Title: Cardiac plasma metabolites in male C57BL/6J mice on a high-fat versus chow diet

Male C57BL/6J mice ate either standard chow or a purified diet with 60% of calories from fat from 7 to 18 weeks of age, which in this strain causes weight gain and insulin resistance. Plasma from cardiac puncture, which represents systemic blood, was profiled by hydrophilic-interaction LC-MS in positive mode.

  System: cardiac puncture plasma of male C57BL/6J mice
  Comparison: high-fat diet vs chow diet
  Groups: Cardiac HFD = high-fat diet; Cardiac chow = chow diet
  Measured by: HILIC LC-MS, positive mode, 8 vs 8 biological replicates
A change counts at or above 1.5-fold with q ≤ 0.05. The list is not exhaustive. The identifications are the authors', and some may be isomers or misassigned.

Of 128 compounds tested, 10 were higher and 7 lower in “Cardiac HFD” than in “Cardiac chow”.

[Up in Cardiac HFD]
molecule	factor	q
SM with a 14:0 acyl chain	4.3×	4e-07
SM with a 18:2 acyl chain	4×	6e-06
SM with a 18:1 acyl chain	2.8×	4e-07
SM with a 18:0 acyl chain	2.4×	2e-06
LPC 20:4	2.2×	4e-05
SM 34:1;O2	1.9×	3e-05
LPC 18:0	1.7×	1e-05
2-Aminobutyric acid	1.6×	0.003
LPE 20:4	1.6×	0.0004
Homoarginine	1.6×	0.03

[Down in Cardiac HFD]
name	factor	q
Trigonelline	210×	1e-17
Methylguanidine	10×	2e-08
Imidazolepropionic acid	4.3×	3e-05
6,8-Dihydroxypurine	2.4×	0.02
CAR 4:0	1.8×	0.009
N-Acetylglutamine	1.8×	0.0008
Hydroxyproline	1.8×	8e-06

Several sphingomyelins and arachidonoyl lysophospholipids rise on the high-fat diet. Trigonelline, a plant alkaloid supplied by chow, falls very steeply, as expected when the diet changes to a purified formulation. The gut microbial histidine metabolite imidazolepropionic acid also decreases.